**BT_1040 – SusC homolog in Bacteroides thetaiotaomicron [Q8A8X7]**

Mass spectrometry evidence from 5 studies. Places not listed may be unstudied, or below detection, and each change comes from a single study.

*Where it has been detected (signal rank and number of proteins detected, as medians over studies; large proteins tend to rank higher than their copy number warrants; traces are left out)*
cultured cells [rank 620 of 1800 (2 studies, 380 to 870)]

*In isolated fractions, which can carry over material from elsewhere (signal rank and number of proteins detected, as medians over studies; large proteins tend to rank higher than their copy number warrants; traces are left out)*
cultured cells, outer membrane vesicles [rank 96 of 760 (1 study)]
cultured cells, membranes [rank 540 of 3200 (1 study)]

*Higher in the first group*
egg-white protein vs glucose as sole carbon source — Bacteroides thetaiotaomicron VPI-5482 cultures in minimal medium — quantified only in Egg white (n=3)
mucin vs glucose as sole carbon source — Bacteroides thetaiotaomicron VPI-5482 cultures in minimal medium — quantified only in Mucin (n=3)
soy protein vs glucose as sole carbon source — Bacteroides thetaiotaomicron VPI-5482 cultures in minimal medium — quantified only in Soy protein (n=3)
egg-white protein vs yeast protein as sole carbon source — Bacteroides thetaiotaomicron VPI-5482 cultures in minimal medium — quantified only in Egg white (n=4)
glucose-6-phosphate dehydrogenase (BT1221) deletion vs wild type — outer membrane vesicles from cultures of Bacteroides thetaiotaomicron VPI-5482 — 1.6x (n=5)
ppGpp0 in rokA deletion vs rokA deletion alone — whole cells of Bacteroides thetaiotaomicron VPI-5482 — 1.8x (n=5)
rokA deletion in ppGpp0 background vs ppGpp0 alone — whole cells of Bacteroides thetaiotaomicron VPI-5482 — 1.7x (n=6)

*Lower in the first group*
BT1221 (G6PDH) deletion vs wild type — whole cells of Bacteroides thetaiotaomicron VPI-5482 — 5.9x (n=6)